== TMEM39B, Transmembrane protein 39B in Homo sapiens [Q9GZU3] ==

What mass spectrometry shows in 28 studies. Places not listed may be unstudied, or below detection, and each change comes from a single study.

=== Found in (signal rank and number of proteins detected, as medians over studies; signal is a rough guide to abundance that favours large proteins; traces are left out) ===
* IMR-90 cells  no. 3400 of 7500 (1 study)
* germinal vesicle oocytes  no. 3500 of 6000 (1 study)
* Huh7 cells  no. 4000 of 7200 (1 study)
* D283 Med cells  no. 4600 of 9600 (1 study)
* ARPE-19 cells  no. 5600 of 8300 (1 study)
* HEK293 cells  no. 5900 of 8700 (3 studies, 5100 to 7500)
* 1321N1 cells  no. 6900 of 11000 (1 study)
* MDA-MB-468 cells  no. 6900 of 11000 (1 study)
* iPSC-derived cardiomyocytes  no. 7500 of 11000 (1 study)

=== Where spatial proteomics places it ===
* endoplasmic reticulum, including peroxisome  HCC827 cells, NCI-H322 cells
* endoplasmic reticulum  HEK293 cells, SGBS adipocytes

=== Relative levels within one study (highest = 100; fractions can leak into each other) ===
* BT-549 cells 100, HCC1187 cells 75, HCC1937 cells 69, HCC70 cells 67, down to LCC2 cells 42
* MDA-MB-157 cells 100, SUM149PT cells 58, BT-20 cells 56, HCC38 cells 53, down to HCC1419 cells 37
* COG-LL-319h cells 100, COG-LL-402h cells 95, 697 cells 74, Kasumi-2 cells 73, down to Jurkat cells 30

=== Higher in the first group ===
* adrenocortical tumour vs normal adrenal tissue, in adrenal gland tissue from children: 1.7× (n=32)
* RSL3 vs vehicle (DMSO), in human HT-1080 fibrosarcoma cells: 1.4× (n=3)
* 500 nM brequinar (7 days) vs DMSO, in human PaTu-8902 pancreatic cancer cells: 1.4× (n=3)

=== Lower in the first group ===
* Torin vs DMSO, in cultured human cells (FamC set): 1.5× (n=4)
* CB039 (24 h) vs DMSO, in human HCT-116 colon cancer cells: 4.7× (n=4)
* CB093 (24 h) vs DMSO, in human HCT-116 colon cancer cells: 2.8× (n=4)
* auxin-induced UPF1 depletion (24 h) vs DMSO, in human HCT116 cells with auxin-inducible degron-tagged UPF1: 1.7× (n=4)
* doxycycline-induced SPG7 E409Q vs uninduced (DMSO), in human HEK cells with inducible His-tagged SPG7: 1.5× (n=5)
* 10 µM DUBTAC A1 (48 h) vs DMSO, in human Huh7 cells: 2.4× (n=3)
* DMAG-17 (3 days) vs untreated, in proliferative early-passage human IMR90 lung fibroblasts: 2× (n=3)
* JWJ-01-306 (3 days) vs DMSO, in human pancreatic ductal adenocarcinoma cells: 3.4× (n=3)
* 10 µM TBBPA vs DMSO (8 days), in in vitro differentiated human SGBS adipocytes: quantified only in DMSO 8 days (n=4)
* 10 µM TCBPA vs DMSO (8 days), in in vitro differentiated human SGBS adipocytes: 2× (n=4)
* acidic pH 6.4 vs pH 7.4, both in hypoxia, in human SW1222 colorectal cancer cells: quantified only in hypoxia pH 7.4 (n=3)
* temozolomide for 6 days vs untreated, in human U251 glioblastoma cells under continuous temozolomide treatment: 3.9× (n=5)
* EL133 vs DMSO, in human U2OS cells: 1.9× (n=4)

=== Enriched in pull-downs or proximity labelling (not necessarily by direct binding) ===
* TurboID-TMEM120A vs TurboID-NES, in streptavidin pull-downs from ER membrane fractions of human HEK293T cells treated with oleic acid: 5.8× (n=3)
* PRICKLE2 miniTurboID vs miniTurboID alone, in streptavidin pull-downs of biotinylated proteins from human HEK293 T-REx cells expressing miniTurboID-V5: 4.1× (n=5)
* PRICKLE3 miniTurboID vs miniTurboID alone, in streptavidin pull-downs of biotinylated proteins from human HEK293 T-REx cells expressing miniTurboID-V5: 3.4× (n=5)

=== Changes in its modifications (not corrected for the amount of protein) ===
* S47 phosphorylation (Q9GZU3): 10% serum (10 min) vs untreated, in human ML-1 cells: 170× lower (n=4)